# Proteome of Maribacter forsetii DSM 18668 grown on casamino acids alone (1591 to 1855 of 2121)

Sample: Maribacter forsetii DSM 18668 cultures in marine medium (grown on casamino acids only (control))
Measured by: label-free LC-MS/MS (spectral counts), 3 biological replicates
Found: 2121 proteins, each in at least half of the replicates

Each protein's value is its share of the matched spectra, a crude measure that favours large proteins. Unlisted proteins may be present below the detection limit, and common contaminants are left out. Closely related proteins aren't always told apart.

| rank | id | description | abundance (ppm) | seen in |
| --- | --- | --- | --- | --- |
| 1591 | WP_084684647.1 | GTP 3',8-cyclase MoaA | 120 | 3/3 |
| 1592 | WP_245233073.1 | carboxypeptidase-like regulatory domain-containing protein | 110 | 3/3 |
| 1593 | WP_036152390.1 | hypothetical protein | 110 | 3/3 |
| 1594 | WP_036150920.1 | dTDP-4-dehydrorhamnose 3,5-epimerase | 110 | 3/3 |
| 1595 | WP_036151387.1 | RidA family protein | 110 | 3/3 |
| 1596 | WP_051941832.1 | DsrE family protein | 110 | 3/3 |
| 1597 | WP_036150720.1 | type IV pili methyl-accepting chemotaxis transducer N-terminal domain-containing protein | 110 | 3/3 |
| 1598 | WP_036157267.1 | peptidoglycan DD-metalloendopeptidase family protein | 110 | 3/3 |
| 1599 | WP_036152840.1 | preprotein translocase subunit YajC | 110 | 3/3 |
| 1600 | WP_051941820.1 | nuclear transport factor 2 family protein | 110 | 3/3 |
| 1601 | WP_036155702.1 | DUF3822 family protein | 110 | 3/3 |
| 1602 | WP_036151544.1 | magnesium transporter | 110 | 3/3 |
| 1603 | WP_036153095.1 | phytoene/squalene synthase family protein | 110 | 3/3 |
| 1604 | WP_036151929.1 | hypothetical protein | 110 | 3/3 |
| 1605 | WP_036155304.1 | D-alanyl-D-alanine carboxypeptidase | 110 | 3/3 |
| 1606 | WP_036156526.1 | VWA domain-containing protein | 110 | 3/3 |
| 1607 | WP_036154635.1 | NAD(P)/FAD-dependent oxidoreductase | 110 | 3/3 |
| 1608 | WP_036155147.1 | amidohydrolase family protein | 110 | 3/3 |
| 1609 | WP_036157181.1 | adenosylmethionine--8-amino-7-oxononanoate transaminase | 110 | 3/3 |
| 1610 | WP_036152958.1 | SMP-30/gluconolactonase/LRE family protein | 110 | 3/3 |
| 1611 | WP_036157435.1 | efflux RND transporter periplasmic adaptor subunit | 110 | 3/3 |
| 1612 | WP_051941887.1 | metallophosphoesterase | 110 | 3/3 |
| 1613 | WP_036152498.1 | NIPSNAP family protein | 110 | 3/3 |
| 1614 | WP_036150831.1 | ribose 5-phosphate isomerase B | 110 | 3/3 |
| 1615 | WP_036152161.1 | 50S ribosomal protein L30 | 110 | 3/3 |
| 1616 | WP_036157718.1 | triple tyrosine motif-containing protein | 110 | 2/3 |
| 1617 | WP_036155274.1 | adenylate/guanylate cyclase domain-containing protein | 110 | 3/3 |
| 1618 | WP_036153966.1 | universal stress protein | 110 | 2/3 |
| 1619 | WP_036151942.1 | efflux RND transporter periplasmic adaptor subunit | 110 | 2/3 |
| 1620 | WP_036154423.1 | DUF1449 family protein | 110 | 3/3 |
| 1621 | WP_036154494.1 | NAD(P)H-dependent oxidoreductase | 110 | 3/3 |
| 1622 | WP_036153030.1 | sensor histidine kinase | 110 | 3/3 |
| 1623 | WP_036154190.1 | tRNA (adenosine(37)-N6)-threonylcarbamoyltransferase complex ATPase subunit type 1 TsaE | 110 | 3/3 |
| 1624 | WP_036156007.1 | biotin--[acetyl-CoA-carboxylase] ligase | 100 | 3/3 |
| 1625 | WP_036152925.1 | hypothetical protein | 100 | 3/3 |
| 1626 | WP_036153823.1 | succinylglutamate desuccinylase/aspartoacylase family protein | 100 | 3/3 |
| 1627 | WP_036152576.1 | metallophosphoesterase family protein | 100 | 3/3 |
| 1628 | WP_036153455.1 | uridine kinase | 100 | 3/3 |
| 1629 | WP_036156243.1 | polyprenyl synthetase family protein | 100 | 3/3 |
| 1630 | WP_036154300.1 | DUF6155 family protein | 100 | 3/3 |
| 1631 | WP_051941885.1 | hypothetical protein | 100 | 3/3 |
| 1632 | WP_036154679.1 | TonB-dependent receptor | 100 | 3/3 |
| 1633 | WP_036156538.1 | DndE family protein | 100 | 3/3 |
| 1634 | WP_036157440.1 | TolC family protein | 100 | 3/3 |
| 1635 | WP_036156723.1 | DUF2130 domain-containing protein | 100 | 3/3 |
| 1636 | WP_036156153.1 | RNA methyltransferase | 100 | 3/3 |
| 1637 | WP_036156524.1 | hypothetical protein | 100 | 3/3 |
| 1638 | WP_036152741.1 | Rieske 2Fe-2S domain-containing protein | 100 | 3/3 |
| 1639 | WP_036155834.1 | pyridoxamine 5'-phosphate oxidase family protein | 100 | 3/3 |
| 1640 | WP_036157108.1 | HIT family protein | 100 | 3/3 |
| 1641 | WP_036150885.1 | dihydroneopterin aldolase | 100 | 3/3 |
| 1642 | WP_036156896.1 | acetylornithine carbamoyltransferase | 100 | 3/3 |
| 1643 | WP_036156598.1 | type IA DNA topoisomerase | 100 | 3/3 |
| 1644 | WP_036154932.1 | HAD family phosphatase | 100 | 3/3 |
| 1645 | WP_036154378.1 | OmpA family protein | 100 | 3/3 |
| 1646 | WP_036155642.1 | enoyl-CoA hydratase/isomerase family protein | 100 | 3/3 |
| 1647 | WP_036157059.1 | Lrp/AsnC ligand binding domain-containing protein | 100 | 3/3 |
| 1648 | WP_036156800.1 | penicillin-binding protein 2 | 100 | 3/3 |
| 1649 | WP_036151178.1 | M1 family aminopeptidase | 100 | 3/3 |
| 1650 | WP_036157076.1 | permease-like cell division protein FtsX | 100 | 3/3 |
| 1651 | WP_036152074.1 | type II toxin-antitoxin system RelE/ParE family toxin | 100 | 3/3 |
| 1652 | WP_036156512.1 | endonuclease/exonuclease/phosphatase family protein | 100 | 3/3 |
| 1653 | WP_036155142.1 | GAF domain-containing protein | 100 | 3/3 |
| 1654 | WP_036156909.1 | putative zinc-binding metallopeptidase | 100 | 3/3 |
| 1655 | WP_036155035.1 | DUF4252 domain-containing protein | 100 | 3/3 |
| 1656 | WP_036156461.1 | DUF4230 domain-containing protein | 100 | 3/3 |
| 1657 | WP_036151660.1 | DUF58 domain-containing protein | 100 | 3/3 |
| 1658 | WP_036151231.1 | TerB family tellurite resistance protein | 100 | 3/3 |
| 1659 | WP_036151717.1 | nitroreductase | 100 | 3/3 |
| 1660 | WP_036154872.1 | exonuclease domain-containing protein | 100 | 3/3 |
| 1661 | WP_036151884.1 | hypothetical protein | 100 | 2/3 |
| 1662 | WP_036154737.1 | SDR family oxidoreductase | 100 | 2/3 |
| 1663 | WP_036155513.1 | M15 family metallopeptidase | 100 | 3/3 |
| 1664 | WP_036155236.1 | peptidylprolyl isomerase | 100 | 3/3 |
| 1665 | WP_036152614.1 | LacI family DNA-binding transcriptional regulator | 100 | 3/3 |
| 1666 | WP_036155784.1 | peptidylprolyl isomerase | 100 | 3/3 |
| 1667 | WP_036155167.1 | RidA family protein | 100 | 3/3 |
| 1668 | WP_036154995.1 | alpha/beta fold hydrolase | 100 | 3/3 |
| 1669 | WP_036152587.1 | diadenylate cyclase | 100 | 3/3 |
| 1670 | WP_036155657.1 | NlpC/P60 family protein | 100 | 3/3 |
| 1671 | WP_051941771.1 | DUF5107 domain-containing protein | 100 | 3/3 |
| 1672 | WP_036157193.1 | GNAT family N-acetyltransferase | 100 | 3/3 |
| 1673 | WP_036152989.1 | sugar-binding protein | 100 | 3/3 |
| 1674 | WP_036152936.1 | ATP-grasp fold amidoligase family protein | 100 | 3/3 |
| 1675 | WP_036157105.1 | HAMP domain-containing sensor histidine kinase | 100 | 3/3 |
| 1676 | WP_036154950.1 | GNAT family protein | 100 | 3/3 |
| 1677 | WP_036157190.1 | 8-amino-7-oxononanoate synthase | 100 | 3/3 |
| 1678 | WP_036154120.1 | M14 family metallopeptidase | 100 | 3/3 |
| 1679 | WP_036150578.1 | thymidine kinase | 100 | 3/3 |
| 1680 | WP_036151198.1 | DUF1460 domain-containing protein | 100 | 3/3 |
| 1681 | WP_036158526.1 | head GIN domain-containing protein | 100 | 3/3 |
| 1682 | WP_036155208.1 | LETM1-related biofilm-associated protein | 100 | 3/3 |
| 1683 | WP_036157199.1 | hypothetical protein | 100 | 3/3 |
| 1684 | WP_036156264.1 | prephenate dehydrogenase | 100 | 3/3 |
| 1685 | WP_084684712.1 | zinc-dependent peptidase | 100 | 3/3 |
| 1686 | WP_245233086.1 | TIGR04282 family arsenosugar biosynthesis glycosyltransferase | 100 | 3/3 |
| 1687 | WP_051941679.1 | hypothetical protein | 100 | 3/3 |
| 1688 | WP_036155285.1 | glyoxalase/bleomycin resistance/extradiol dioxygenase family protein | 100 | 3/3 |
| 1689 | WP_036154458.1 | fasciclin domain-containing protein | 100 | 3/3 |
| 1690 | WP_036153534.1 | sugar transferase | 100 | 3/3 |
| 1691 | WP_036155349.1 | amidohydrolase | 100 | 3/3 |
| 1692 | WP_036155335.1 | aminotransferase class I/II-fold pyridoxal phosphate-dependent enzyme | 100 | 3/3 |
| 1693 | WP_036155081.1 | N-acetyltransferase | 100 | 3/3 |
| 1694 | WP_036154925.1 | TIGR00730 family Rossman fold protein | 100 | 3/3 |
| 1695 | WP_036153616.1 | hypothetical protein | 100 | 3/3 |
| 1696 | WP_036157195.1 | hypothetical protein | 100 | 3/3 |
| 1697 | WP_036151701.1 | Gfo/Idh/MocA family oxidoreductase | 100 | 3/3 |
| 1698 | WP_036152938.1 | glycosyltransferase family 2 protein | 100 | 3/3 |
| 1699 | WP_036157429.1 | hypothetical protein | 100 | 3/3 |
| 1700 | WP_036155876.1 | recombination mediator RecR | 100 | 3/3 |
| 1701 | WP_036155650.1 | long-chain fatty acid--CoA ligase | 100 | 3/3 |
| 1702 | WP_036156181.1 | undecaprenyldiphospho-muramoylpentapeptide beta-N-acetylglucosaminyltransferase | 100 | 3/3 |
| 1703 | WP_036150650.1 | AraC family transcriptional regulator | 100 | 2/3 |
| 1704 | WP_036151296.1 | tetratricopeptide repeat protein | 100 | 2/3 |
| 1705 | WP_036155724.1 | ribonuclease Z | 100 | 2/3 |
| 1706 | WP_036151227.1 | lysophospholipid acyltransferase family protein | 100 | 2/3 |
| 1707 | WP_036156468.1 | MerR family transcriptional regulator | 100 | 2/3 |
| 1708 | WP_036157794.1 | DUF1343 domain-containing protein | 100 | 3/3 |
| 1709 | WP_036153842.1 | thioredoxin family protein | 100 | 3/3 |
| 1710 | WP_036152964.1 | nucleoside triphosphate pyrophosphohydrolase | 100 | 3/3 |
| 1711 | WP_036150943.1 | glycosyltransferase | 100 | 3/3 |
| 1712 | WP_245233011.1 | peptidyl-prolyl cis-trans isomerase | 100 | 3/3 |
| 1713 | WP_036153722.1 | glycosyltransferase family 4 protein | 100 | 3/3 |
| 1714 | WP_036151622.1 | glycosyltransferase family 2 protein | 99 | 3/3 |
| 1715 | WP_036152023.1 | ketoacyl-ACP synthase III | 99 | 3/3 |
| 1716 | WP_036151211.1 | alpha/beta hydrolase | 99 | 3/3 |
| 1717 | WP_036156642.1 | 6-phosphofructokinase | 99 | 3/3 |
| 1718 | WP_036153947.1 | L-threonylcarbamoyladenylate synthase | 99 | 3/3 |
| 1719 | WP_051941900.1 | PAS domain-containing sensor histidine kinase | 99 | 3/3 |
| 1720 | WP_036155391.1 | FixH family protein | 98 | 3/3 |
| 1721 | WP_036152325.1 | hypothetical protein | 97 | 2/3 |
| 1722 | WP_036151048.1 | SPOR domain-containing protein | 91 | 2/3 |
| 1723 | WP_036153868.1 | hypothetical protein | 90 | 3/3 |
| 1724 | WP_036153931.1 | M1 family metallopeptidase | 90 | 3/3 |
| 1725 | WP_084684663.1 | VCBS repeat-containing protein | 90 | 3/3 |
| 1726 | WP_036155160.1 | SulP family inorganic anion transporter | 90 | 3/3 |
| 1727 | WP_036156835.1 | type III pantothenate kinase | 90 | 3/3 |
| 1728 | WP_036153655.1 | AMP-binding protein | 89 | 3/3 |
| 1729 | WP_036151336.1 | carboxypeptidase-like regulatory domain-containing protein | 89 | 3/3 |
| 1730 | WP_036158583.1 | hypothetical protein | 88 | 3/3 |
| 1731 | WP_036154222.1 | DUF2167 domain-containing protein | 88 | 3/3 |
| 1732 | WP_036157351.1 | 3-hydroxyanthranilate 3,4-dioxygenase | 88 | 3/3 |
| 1733 | WP_036157124.1 | ATP-binding protein | 88 | 3/3 |
| 1734 | WP_036151732.1 | four helix bundle protein | 88 | 3/3 |
| 1735 | WP_036154344.1 | carbon-nitrogen hydrolase family protein | 88 | 3/3 |
| 1736 | WP_036156628.1 | alginate lyase family protein | 88 | 3/3 |
| 1737 | WP_036155010.1 | carboxypeptidase-like regulatory domain-containing protein | 88 | 3/3 |
| 1738 | WP_051941709.1 | alpha/beta hydrolase | 88 | 3/3 |
| 1739 | WP_036155125.1 | aminotransferase class V-fold PLP-dependent enzyme | 88 | 3/3 |
| 1740 | WP_036155534.1 | DUF6268 family outer membrane beta-barrel protein | 88 | 3/3 |
| 1741 | WP_036151069.1 | gliding motility lipoprotein GldH | 88 | 3/3 |
| 1742 | WP_036156258.1 | hypothetical protein | 88 | 3/3 |
| 1743 | WP_051941696.1 | hypothetical protein | 88 | 3/3 |
| 1744 | WP_036156796.1 | rod shape-determining protein MreC | 88 | 3/3 |
| 1745 | WP_036156472.1 | TPM domain-containing protein | 88 | 3/3 |
| 1746 | WP_036151784.1 | glycosyltransferase N-terminal domain-containing protein | 88 | 3/3 |
| 1747 | WP_036156292.1 | Rrf2 family transcriptional regulator | 88 | 3/3 |
| 1748 | WP_036156848.1 | glycosyltransferase family 2 protein | 88 | 3/3 |
| 1749 | WP_036155763.1 | type II 3-dehydroquinate dehydratase | 88 | 3/3 |
| 1750 | WP_036154067.1 | amidohydrolase family protein | 88 | 3/3 |
| 1751 | WP_036153763.1 | type IX secretion system membrane protein PorP/SprF | 88 | 3/3 |
| 1752 | WP_036151122.1 | outer membrane beta-barrel protein | 88 | 3/3 |
| 1753 | WP_036153619.1 | GNAT family protein | 88 | 3/3 |
| 1754 | WP_036154753.1 | translation initiation factor | 88 | 3/3 |
| 1755 | WP_036156362.1 | ABC transporter permease | 88 | 3/3 |
| 1756 | WP_036151801.1 | retropepsin-like aspartic protease | 88 | 3/3 |
| 1757 | WP_036151338.1 | ferrous iron transport protein B | 88 | 3/3 |
| 1758 | WP_036155186.1 | superoxide dismutase family protein | 88 | 3/3 |
| 1759 | WP_036154277.1 | serine O-acetyltransferase | 88 | 3/3 |
| 1760 | WP_036154954.1 | GNAT family N-acetyltransferase | 88 | 3/3 |
| 1761 | WP_036155017.1 | RNA methyltransferase | 88 | 3/3 |
| 1762 | WP_036156534.1 | pseudouridine synthase | 88 | 3/3 |
| 1763 | WP_036153241.1 | HAMP domain-containing sensor histidine kinase | 88 | 3/3 |
| 1764 | WP_157486391.1 | hypothetical protein | 88 | 3/3 |
| 1765 | WP_036154545.1 | hypothetical protein | 87 | 3/3 |
| 1766 | WP_051941751.1 | HAD family hydrolase | 87 | 3/3 |
| 1767 | WP_036156892.1 | glutamate-5-semialdehyde dehydrogenase | 87 | 3/3 |
| 1768 | WP_036150516.1 | GNAT family N-acetyltransferase | 87 | 3/3 |
| 1769 | WP_245233055.1 | aryl-sulfate sulfotransferase | 87 | 3/3 |
| 1770 | WP_036155640.1 | SDR family NAD(P)-dependent oxidoreductase | 87 | 3/3 |
| 1771 | WP_036154113.1 | Maf family nucleotide pyrophosphatase | 87 | 3/3 |
| 1772 | WP_036158084.1 | DJ-1/PfpI family protein | 87 | 3/3 |
| 1773 | WP_036156152.1 | porin family protein | 87 | 3/3 |
| 1774 | WP_036154944.1 | SAM-dependent methyltransferase | 87 | 3/3 |
| 1775 | WP_036156945.1 | hypothetical protein | 87 | 3/3 |
| 1776 | WP_036150812.1 | DUF1080 domain-containing protein | 87 | 2/3 |
| 1777 | WP_051941835.1 | CRTAC1 family protein | 87 | 2/3 |
| 1778 | WP_036153523.1 | hypothetical protein | 86 | 3/3 |
| 1779 | WP_036157166.1 | A/G-specific adenine glycosylase | 86 | 3/3 |
| 1780 | WP_036153252.1 | OmpA family protein | 86 | 3/3 |
| 1781 | WP_051941769.1 | hypothetical protein | 86 | 3/3 |
| 1782 | WP_036154142.1 | sulfite oxidase | 86 | 3/3 |
| 1783 | WP_036156788.1 | TonB-dependent receptor | 86 | 3/3 |
| 1784 | WP_036152044.1 | 5-(carboxyamino)imidazole ribonucleotide mutase | 86 | 3/3 |
| 1785 | WP_084684633.1 | phospholipase A | 86 | 3/3 |
| 1786 | WP_036155590.1 | alpha-hydroxy acid oxidase | 86 | 3/3 |
| 1787 | WP_036152410.1 | helix-turn-helix transcriptional regulator | 86 | 3/3 |
| 1788 | WP_036154835.1 | SDR family oxidoreductase | 86 | 3/3 |
| 1789 | WP_036154899.1 | metallophosphatase | 86 | 3/3 |
| 1790 | WP_036152945.1 | Holliday junction resolvase RuvX | 86 | 3/3 |
| 1791 | WP_036151325.1 | lycopene cyclase family protein | 86 | 3/3 |
| 1792 | WP_036156934.1 | LacI family DNA-binding transcriptional regulator | 86 | 3/3 |
| 1793 | WP_036153745.1 | alpha/beta fold hydrolase | 86 | 3/3 |
| 1794 | WP_036151734.1 | radical SAM family heme chaperone HemW | 86 | 3/3 |
| 1795 | WP_167333112.1 | type IV pili methyl-accepting chemotaxis transducer N-terminal domain-containing protein | 86 | 3/3 |
| 1796 | WP_036155331.1 | head GIN domain-containing protein | 86 | 3/3 |
| 1797 | WP_036155512.1 | alpha/beta hydrolase | 86 | 3/3 |
| 1798 | WP_036153001.1 | ABC transporter ATP-binding protein | 86 | 3/3 |
| 1799 | WP_245233047.1 | two-component regulator propeller domain-containing protein | 86 | 3/3 |
| 1800 | WP_036154782.1 | hypothetical protein | 86 | 3/3 |
| 1801 | WP_036157046.1 | polyprenol monophosphomannose synthase | 85 | 2/3 |
| 1802 | WP_036153731.1 |  | 85 | 2/3 |
| 1803 | WP_036156657.1 | DUF4287 domain-containing protein | 85 | 2/3 |
| 1804 | WP_036156019.1 | creatininase family protein | 85 | 2/3 |
| 1805 | WP_036150962.1 | glycosyltransferase family 9 protein | 84 | 3/3 |
| 1806 | WP_036154938.1 | thioesterase family protein | 84 | 3/3 |
| 1807 | WP_036153955.1 | DNA polymerase III subunit delta | 84 | 3/3 |
| 1808 | WP_036157016.1 | ATP-binding protein | 84 | 3/3 |
| 1809 | WP_036158431.1 | SDR family oxidoreductase | 84 | 2/3 |
| 1810 | WP_036156786.1 | metal transporter | 83 | 2/3 |
| 1811 | WP_157486482.1 | hypothetical protein | 83 | 2/3 |
| 1812 | WP_051941828.1 | DJ-1/PfpI family protein | 82 | 2/3 |
| 1813 | WP_036157403.1 | VWA domain-containing protein | 75 | 3/3 |
| 1814 | WP_051941718.1 | DUF6090 family protein | 74 | 3/3 |
| 1815 | WP_036152882.1 | LON peptidase substrate-binding domain-containing protein | 74 | 3/3 |
| 1816 | WP_036154116.1 | Rossmann-like and DUF2520 domain-containing protein | 74 | 3/3 |
| 1817 | WP_036158246.1 | SDR family oxidoreductase | 74 | 3/3 |
| 1818 | WP_036151050.1 | DNA-processing protein DprA | 74 | 3/3 |
| 1819 | WP_036153896.1 | 5-oxoprolinase subunit PxpA | 74 | 3/3 |
| 1820 | WP_036153975.1 | membrane protein | 74 | 3/3 |
| 1821 | WP_036151348.1 | acetyl-CoA carboxylase biotin carboxyl carrier protein subunit | 74 | 3/3 |
| 1822 | WP_036152342.1 | response regulator transcription factor | 74 | 3/3 |
| 1823 | WP_036156735.1 | head GIN domain-containing protein | 74 | 3/3 |
| 1824 | WP_036150789.1 | LytTR family DNA-binding domain-containing protein | 74 | 3/3 |
| 1825 | WP_036153866.1 | hypothetical protein | 74 | 3/3 |
| 1826 | WP_036156548.1 | DNA phosphorothioation-dependent restriction protein DptG | 74 | 3/3 |
| 1827 | WP_036150824.1 | DNA (cytosine-5-)-methyltransferase | 73 | 2/3 |
| 1828 | WP_036151088.1 | type 1 glutamine amidotransferase | 73 | 2/3 |
| 1829 | WP_036151729.1 | crossover junction endodeoxyribonuclease RuvC | 73 | 2/3 |
| 1830 | WP_036151979.1 | ElyC/SanA/YdcF family protein | 73 | 3/3 |
| 1831 | WP_209435196.1 | twin-arginine translocase TatA/TatE family subunit | 73 | 3/3 |
| 1832 | WP_036151603.1 | non-ribosomal peptide synthetase | 73 | 3/3 |
| 1833 | WP_051941730.1 | TIGR01777 family oxidoreductase | 73 | 3/3 |
| 1834 | WP_036153487.1 | 16S rRNA (uracil(1498)-N(3))-methyltransferase | 73 | 3/3 |
| 1835 | WP_036154883.1 | hypothetical protein | 73 | 3/3 |
| 1836 | WP_051941790.1 | TlpA disulfide reductase family protein | 73 | 3/3 |
| 1837 | WP_167333100.1 | carboxypeptidase-like regulatory domain-containing protein | 73 | 3/3 |
| 1838 | WP_036154334.1 | thiaminase II | 73 | 3/3 |
| 1839 | WP_036154431.1 | DEAD/DEAH box helicase | 73 | 3/3 |
| 1840 | WP_036153836.1 | diacylglycerol kinase family protein | 73 | 3/3 |
| 1841 | WP_262493325.1 | aquaporin family protein | 73 | 3/3 |
| 1842 | WP_036153971.1 | hypothetical protein | 73 | 3/3 |
| 1843 | WP_036152826.1 | tRNA-binding protein | 73 | 3/3 |
| 1844 | WP_036154689.1 | AAA family ATPase | 73 | 3/3 |
| 1845 | WP_036154374.1 | peptidoglycan recognition family protein | 73 | 3/3 |
| 1846 | WP_167333109.1 | alpha/beta fold hydrolase | 73 | 3/3 |
| 1847 | WP_036151779.1 | bifunctional alpha/beta hydrolase/OsmC family protein | 73 | 3/3 |
| 1848 | WP_036156605.1 | peroxiredoxin-like family protein | 73 | 3/3 |
| 1849 | WP_036152772.1 | DUF1684 domain-containing protein | 73 | 3/3 |
| 1850 | WP_036151117.1 | iron-sulfur cluster assembly accessory protein | 73 | 3/3 |
| 1851 | WP_036157243.1 | ComF family protein | 73 | 3/3 |
| 1852 | WP_036156435.1 | lipoyl(octanoyl) transferase LipB | 73 | 3/3 |
| 1853 | WP_036154763.1 | DUF393 domain-containing protein | 73 | 3/3 |
| 1854 | WP_036157241.1 | hypothetical protein | 73 | 3/3 |
| 1855 | WP_036150543.1 | single-stranded-DNA-specific exonuclease RecJ | 73 | 3/3 |